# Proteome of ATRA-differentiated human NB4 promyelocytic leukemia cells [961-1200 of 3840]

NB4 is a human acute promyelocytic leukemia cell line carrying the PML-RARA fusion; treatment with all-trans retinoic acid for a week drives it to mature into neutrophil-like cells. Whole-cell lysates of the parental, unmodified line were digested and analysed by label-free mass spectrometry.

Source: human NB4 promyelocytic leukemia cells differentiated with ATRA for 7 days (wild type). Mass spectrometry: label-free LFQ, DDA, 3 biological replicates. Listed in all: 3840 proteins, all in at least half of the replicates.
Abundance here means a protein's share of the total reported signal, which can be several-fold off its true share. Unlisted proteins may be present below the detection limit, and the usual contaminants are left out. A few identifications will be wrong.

961. V-type proton ATPase subunit E 1 (ATP6V1E1)  0.016%
962. Spliceosome RNA helicase DDX39B (DDX39B)  0.016%
963. Cyclin-dependent kinase 1 (CDK1)  0.016%
964. 26S proteasome non-ATPase regulatory subunit 14 (PSMD14)  0.016%
965. Transportin-3 (TNPO3)  0.016%
966. Acyl-protein thioesterase 2 (LYPLA2)  0.016%
967. Ubiquitin-like modifier-activating enzyme 6 (UBA6)  0.016%
968. Splicing factor 3A subunit 2 (SF3A2)  0.016%
969. Phenylalanine--tRNA ligase alpha subunit (FARSA)  0.016%
970. Beta-glucuronidase (GUSB)  0.016%
971. Caspase-8 (CASP8)  0.016%
972. SUMO-activating enzyme subunit 2 (UBA2)  0.016%
973. Protein THEMIS2 (THEMIS2)  0.016%
974. Small ubiquitin-related modifier 1 (SUMO1)  0.016%
975. Leucyl-cystinyl aminopeptidase (LNPEP)  0.016%
976. Protein NipSnap homolog 2 (NIPSNAP2)  0.016%
977. Twinfilin-2 (TWF2)  0.016%
978. Methionine adenosyltransferase 2 subunit beta (MAT2B)  0.016%
979. Acyl-CoA 6-desaturase (FADS2)  0.016%
980. Large ribosomal subunit protein eL34 (RPL34)  0.016%
981. Proteasome subunit beta type-4 (PSMB4)  0.016%
982. Translin-associated protein X (TSNAX)  0.016%
983. Reticulocalbin-1 (RCN1)  0.016%
984. Adhesion G protein-coupled receptor E5 (ADGRE5)  0.016%
985. Nucleolar transcription factor 1 (UBTF)  0.016%
986. Histone deacetylase 1 (HDAC1)  0.016%
987. Ferritin light chain (FTL)  0.016%
988. V-type proton ATPase subunit C 1 (ATP6V1C1)  0.016%
989. Host cell factor 1 (HCFC1)  0.016%
990. DnaJ homolog subfamily B member 11 (DNAJB11)  0.016%
991. Lamin-B2 (LMNB2)  0.016%
992. NAD(P)H-hydrate epimerase (NAXE)  0.016%
993. U2 small nuclear ribonucleoprotein A' (SNRPA1)  0.016%
994. Serine/arginine-rich splicing factor 2 (SRSF2)  0.016%
995. Mitochondrial-processing peptidase subunit alpha (PMPCA)  0.016%
996. Nuclear pore complex protein Nup155 (NUP155)  0.016%
997. Nuclear pore glycoprotein p62 (NUP62)  0.016%
998. CCAAT/enhancer-binding protein epsilon (CEBPE)  0.016%
999. Voltage-gated potassium channel subunit beta-2 (KCNAB2)  0.016%
1000. Mesencephalic astrocyte-derived neurotrophic factor (MANF)  0.016%
1001. Ubiquitin carboxyl-terminal hydrolase 15 (USP15)  0.015%
1002. Cyclin-G-associated kinase (GAK)  0.015%
1003. Elongin-C (ELOC)  0.015%
1004. Eukaryotic translation initiation factor 4 gamma 2 (EIF4G2)  0.015%
1005. Tyrosine-protein kinase BTK (BTK)  0.015%
1006. 28S rRNA (cytosine-C(5))-methyltransferase (NSUN5)  0.015%
1007. Neutrophil cytosol factor 4 (NCF4)  0.015%
1008. CapZ-interacting protein (RCSD1)  0.015%
1009. Tyrosine-protein kinase Lyn (LYN)  0.015%
1010. Isovaleryl-CoA dehydrogenase, mitochondrial (IVD)  0.015%
1011. Serine/threonine-protein phosphatase 2A activator (PTPA)  0.015%
1012. DnaJ homolog subfamily C member 8 (DNAJC8)  0.015%
1013. Signal recognition particle subunit SRP68 (SRP68)  0.015%
1014. Vacuolar protein sorting-associated protein 4B (VPS4B)  0.015%
1015. Early endosome antigen 1 (EEA1)  0.015%
1016. C-terminal-binding protein 1 (CTBP1)  0.015%
1017. Histidine--tRNA ligase, cytoplasmic (HARS1)  0.015%
1018. CTP synthase 1 (CTPS1)  0.015%
1019. Glycylpeptide N-tetradecanoyltransferase 1 (NMT1)  0.015%
1020. NADH dehydrogenase [ubiquinone] iron-sulfur protein 3, mitochondrial (NDUFS3)  0.015%
1021. Replication protein A 14 kDa subunit (RPA3)  0.015%
1022. Casein kinase II subunit alpha' (CSNK2A2)  0.015%
1023. 28S rRNA (cytosine(4447)-C(5))-methyltransferase (NOP2)  0.015%
1024. Double-strand break repair protein MRE11 (MRE11)  0.015%
1025. SWI/SNF complex subunit SMARCC2 (SMARCC2)  0.015%
1026. Adhesion G protein-coupled receptor G3 (ADGRG3)  0.015%
1027. Protein phosphatase 1G (PPM1G)  0.015%
1028. U4/U6.U5 tri-snRNP-associated protein 1 (SART1)  0.015%
1029. Tyrosine-protein kinase SYK (SYK)  0.015%
1030. V-type proton ATPase subunit H (ATP6V1H)  0.015%
1031. Serine/threonine-protein phosphatase PP1-alpha catalytic subunit (PPP1CA)  0.015%
1032. Sequestosome-1 (SQSTM1)  0.014%
1033. AP-1 complex subunit mu-1 (AP1M1)  0.014%
1034. Histone H1.10 (H1-10)  0.014%
1035. Large ribosomal subunit protein eL22 (RPL22)  0.014%
1036. Rho guanine nucleotide exchange factor 6 (ARHGEF6)  0.014%
1037. Serine--tRNA ligase, cytoplasmic (SARS1)  0.014%
1038. Serine/threonine-protein phosphatase CPPED1 (CPPED1)  0.014%
1039. Eukaryotic translation initiation factor 4B (EIF4B)  0.014%
1040. Large ribosomal subunit protein eL28 (RPL28)  0.014%
1041. Tubulin gamma-1 chain (TUBG1/TUBG2)  0.014%
1042. Programmed cell death protein 5 (PDCD5)  0.014%
1043. Protein kinase C beta type (PRKCB)  0.014%
1044. 2'-5'-oligoadenylate synthase 1 (OAS1)  0.014%
1045. Golgi apparatus protein 1 (GLG1)  0.014%
1046. Signal peptidase complex subunit 1 (SPCS1)  0.014%
1047. Aldehyde dehydrogenase family 3 member A2 (ALDH3A2)  0.014%
1048. Eukaryotic translation initiation factor 4E (EIF4E)  0.014%
1049. Mitochondrial import inner membrane translocase subunit Tim13 (TIMM13)  0.014%
1050. Palmitoyl-protein thioesterase 1 (PPT1)  0.014%
1051. Endoplasmic reticulum transmembrane helix translocase (ATP13A1)  0.014%
1052. Coatomer subunit zeta-1 (COPZ1)  0.014%
1053. Eukaryotic translation initiation factor 3 subunit H (EIF3H)  0.014%
1054. Translin (TSN)  0.014%
1055. Haloacid dehalogenase-like hydrolase domain-containing 5 (HDHD5)  0.014%
1056. Ras-related protein Rap-1A (RAP1A)  0.014%
1057. Calcium-binding protein 39 (CAB39)  0.014%
1058. Large ribosomal subunit protein uL13 (RPL13A/RPL13AP3)  0.014%
1059. Beta-catenin-like protein 1 (CTNNBL1)  0.014%
1060. Tubulin beta-6 chain (TUBB6)  0.014%
1061. Ras-related protein Rab-5C (RAB5C)  0.014%
1062. Spermine synthase (SMS)  0.014%
1063. Protein kinase C and casein kinase substrate in neurons protein 2 (PACSIN2)  0.014%
1064. Estradiol 17-beta-dehydrogenase 11 (HSD17B11)  0.014%
1065. Insulin-degrading enzyme (IDE)  0.014%
1066. Isocitrate dehydrogenase [NAD] subunit gamma, mitochondrial (IDH3G)  0.014%
1067. SNW domain-containing protein 1 (SNW1)  0.014%
1068. Transcription elongation factor SPT6 (SUPT6H)  0.014%
1069. Phosphoribosylformylglycinamidine synthase (PFAS)  0.014%
1070. Vacuolar protein sorting-associated protein VTA1 homolog (VTA1)  0.014%
1071. Cleavage stimulation factor subunit 3 (CSTF3)  0.014%
1072. STE20-like serine/threonine-protein kinase (SLK)  0.014%
1073. ATP synthase peripheral stalk subunit OSCP, mitochondrial (ATP5PO)  0.014%
1074. Signal transducer and activator of transcription 2 (STAT2)  0.014%
1075. CDGSH iron-sulfur domain-containing protein 1 (CISD1)  0.014%
1076. Leupaxin (LPXN)  0.014%
1077. Centromere protein V (CENPV)  0.014%
1078. Inactive C-alpha-formylglycine-generating enzyme 2 (SUMF2)  0.014%
1079. COP9 signalosome complex subunit 3 (COPS3)  0.014%
1080. mRNA export factor RAE1 (RAE1)  0.014%
1081. Sortilin-related receptor (SORL1)  0.014%
1082. Histone acetyltransferase type B catalytic subunit (HAT1)  0.014%
1083. Splicing factor 1 (SF1)  0.014%
1084. Prefoldin subunit 6 (PFDN6)  0.014%
1085. Ras-related protein Rab-1B (RAB1B/RAB1C)  0.014%
1086. Myeloblastin (PRTN3)  0.014%
1087. Histone deacetylase 2 (HDAC2)  0.014%
1088. Dynamin-2 (DNM2)  0.014%
1089. MICOS complex subunit MIC19 (CHCHD3)  0.014%
1090. Calcium-regulated heat-stable protein 1 (CARHSP1)  0.014%
1091. Omega-amidase NIT2 (NIT2)  0.013%
1092. Sister chromatid cohesion protein PDS5 homolog B (PDS5B)  0.013%
1093. Replication protein A 70 kDa DNA-binding subunit (RPA1)  0.013%
1094. Serine/threonine-protein kinase PRP4 homolog (PRP4K)  0.013%
1095. Prefoldin subunit 5 (PFDN5)  0.013%
1096. Disintegrin and metalloproteinase domain-containing protein 10 (ADAM10)  0.013%
1097. Interferon regulatory factor 2-binding protein 2 (IRF2BP2)  0.013%
1098. Signal transducer and activator of transcription 6 (STAT6)  0.013%
1099. Importin subunit alpha-1 (KPNA2)  0.013%
1100. Large ribosomal subunit protein eL36 (RPL36)  0.013%
1101. Far upstream element-binding protein 3 (FUBP3)  0.013%
1102. Probable ATP-dependent RNA helicase DDX23 (DDX23)  0.013%
1103. Surfeit locus protein 4 (SURF4)  0.013%
1104. Apoptotic chromatin condensation inducer in the nucleus (ACIN1)  0.013%
1105. Peroxiredoxin-4 (PRDX4)  0.013%
1106. Echinoderm microtubule-associated protein-like 4 (EML4)  0.013%
1107. Succinate--CoA ligase [GDP-forming] subunit beta, mitochondrial (SUCLG2)  0.013%
1108. Dolichyl-diphosphooligosaccharide--protein glycosyltransferase subunit STT3A (STT3A)  0.013%
1109. Cytoplasmic aconitate hydratase (ACO1)  0.013%
1110. Thioredoxin-like protein 1 (TXNL1)  0.013%
1111. E3 ubiquitin-protein ligase TRIM22 (TRIM22)  0.013%
1112. Transmembrane 9 superfamily member 3 (TM9SF3)  0.013%
1113. Peptidyl-prolyl cis-trans isomerase FKBP5 (FKBP5)  0.013%
1114. Dihydrolipoyllysine-residue succinyltransferase component of 2-oxoglutarate dehydrogenase complex, mitochondrial (DLST)  0.013%
1115. Elongation factor Ts, mitochondrial (TSFM)  0.013%
1116. Ubiquitin-fold modifier 1 (UFM1)  0.013%
1117. Double-stranded RNA-specific adenosine deaminase (ADAR)  0.013%
1118. Proteasome subunit beta type-9 (PSMB9)  0.013%
1119. Cytochrome b-c1 complex subunit 8 (UQCRQ)  0.013%
1120. Ubiquitin-conjugating enzyme E2 K (UBE2K)  0.013%
1121. SAP domain-containing ribonucleoprotein (SARNP)  0.013%
1122. CCR4-NOT transcription complex subunit 1 (CNOT1)  0.013%
1123. Protein NipSnap homolog 1 (NIPSNAP1)  0.013%
1124. CD59 glycoprotein (CD59)  0.013%
1125. Protein RRP5 homolog (PDCD11)  0.013%
1126. AP-3 complex subunit delta-1 (AP3D1)  0.013%
1127. Glutamine--fructose-6-phosphate aminotransferase [isomerizing] 1 (GFPT1)  0.013%
1128. Nuclear cap-binding protein subunit 1 (NCBP1)  0.013%
1129. Protein flightless-1 homolog (FLII)  0.013%
1130. Delta(24)-sterol reductase (DHCR24)  0.013%
1131. Procollagen galactosyltransferase 1 (COLGALT1)  0.013%
1132. Glutamate-rich WD repeat-containing protein 1 (GRWD1)  0.013%
1133. DNA topoisomerase 2-alpha (TOP2A)  0.013%
1134. Caprin-1 (CAPRIN1)  0.013%
1135. Pinin (PNN)  0.013%
1136. Neutral amino acid transporter B(0) (SLC1A5)  0.013%
1137. Adenylosuccinate lyase (ADSL)  0.013%
1138. Septin-7 (SEPTIN7)  0.013%
1139. Protein LYRIC (MTDH)  0.013%
1140. GDP-mannose 4,6 dehydratase (GMDS)  0.013%
1141. Ubiquitin-associated protein 2-like (UBAP2L)  0.013%
1142. Nuclear pore complex protein Nup205 (NUP205)  0.013%
1143. Translocon-associated protein subunit alpha (SSR1)  0.013%
1144. Large ribosomal subunit protein uL29 (RPL35)  0.013%
1145. Tyrosine-protein phosphatase non-receptor type substrate 1 (SIRPA/SIRPB1)  0.012%
1146. NADH dehydrogenase [ubiquinone] 1 alpha subcomplex subunit 9, mitochondrial (NDUFA9)  0.012%
1147. Inosine triphosphate pyrophosphatase (ITPA)  0.012%
1148. NADH dehydrogenase [ubiquinone] 1 alpha subcomplex subunit 8 (NDUFA8)  0.012%
1149. SH3 domain-containing kinase-binding protein 1 (SH3KBP1)  0.012%
1150. Guanine nucleotide-binding protein G(I)/G(S)/G(T) subunit beta-2 (GNB2)  0.012%
1151. SEC23-interacting protein (SEC23IP)  0.012%
1152. Dolichyl-diphosphooligosaccharide--protein glycosyltransferase subunit STT3B (STT3B)  0.012%
1153. TELO2-interacting protein 1 homolog (TTI1)  0.012%
1154. Galectin-9 (LGALS9)  0.012%
1155. Charged multivesicular body protein 5 (CHMP5)  0.012%
1156. Sterol-4-alpha-carboxylate 3-dehydrogenase, decarboxylating (NSDHL)  0.012%
1157. Cytochrome b-c1 complex subunit 7 (UQCRB)  0.012%
1158. Signal peptidase complex catalytic subunit SEC11A (SEC11A)  0.012%
1159. Large ribosomal subunit protein eL29 (RPL29)  0.012%
1160. eIF5-mimic protein 1 (BZW2)  0.012%
1161. U2 snRNP-associated SURP motif-containing protein (U2SURP)  0.012%
1162. Importin-7 (IPO7)  0.012%
1163. Leucine-rich repeat flightless-interacting protein 1 (LRRFIP1)  0.012%
1164. Vacuolar protein sorting-associated protein 26A (VPS26A)  0.012%
1165. Leucine-rich repeat serine/threonine-protein kinase 2 (LRRK2)  0.012%
1166. Proteasome subunit beta type-7 (PSMB7)  0.012%
1167. Nicastrin (NCSTN)  0.012%
1168. Rab GDP dissociation inhibitor alpha (GDI1)  0.012%
1169. Small COPII coat GTPase SAR1A (SAR1A)  0.012%
1170. Small ribosomal subunit protein eS26 (RPS26/RPS26P11)  0.012%
1171. 26S proteasome non-ATPase regulatory subunit 4 (PSMD4)  0.012%
1172. Glutathione S-transferase Mu 2 (GSTM2)  0.012%
1173. Serine/threonine-protein kinase PAK 1 (PAK1)  0.012%
1174. Heme oxygenase 1 (HMOX1)  0.012%
1175. Cytochrome c oxidase subunit 6B1 (COX6B1)  0.012%
1176. Thymidylate kinase (DTYMK)  0.012%
1177. Peptidyl-prolyl cis-trans isomerase D (PPID)  0.012%
1178. Ribulose-phosphate 3-epimerase (RPE)  0.012%
1179. Metaxin-2 (MTX2)  0.012%
1180. ATPase GET3 (GET3)  0.012%
1181. Sarcoplasmic/endoplasmic reticulum calcium ATPase 3 (ATP2A3)  0.012%
1182. RNA-binding protein 12 (RBM12)  0.012%
1183. Thiosulfate sulfurtransferase (TST)  0.012%
1184. Ribosomal protein S6 kinase alpha-3 (RPS6KA3)  0.012%
1185. GDP-fucose protein O-fucosyltransferase 1 (POFUT1)  0.012%
1186. Serine/threonine-protein phosphatase 6 regulatory subunit 3 (PPP6R3)  0.012%
1187. Cytochrome b-c1 complex subunit 6, mitochondrial (UQCRH)  0.012%
1188. AP-2 complex subunit beta (AP2B1)  0.012%
1189. Glutathione synthetase (GSS)  0.012%
1190. Protein XRP2 (RP2)  0.012%
1191. Receptor-type tyrosine-protein phosphatase eta (PTPRJ)  0.012%
1192. Ethylmalonyl-CoA decarboxylase (ECHDC1)  0.012%
1193. Paired amphipathic helix protein Sin3a (SIN3A)  0.012%
1194. Argininosuccinate synthase (ASS1)  0.012%
1195. Inositol 1,4,5-trisphosphate receptor-interacting protein (ITPRIP)  0.012%
1196. UBX domain-containing protein 1 (UBXN1)  0.012%
1197. Serine/threonine-protein kinase N1 (PKN1)  0.012%
1198. SRA stem-loop-interacting RNA-binding protein, mitochondrial (SLIRP)  0.012%
1199. TYRO protein tyrosine kinase-binding protein (TYROBP)  0.012%
1200. Aspartyl aminopeptidase (DNPEP)  0.012%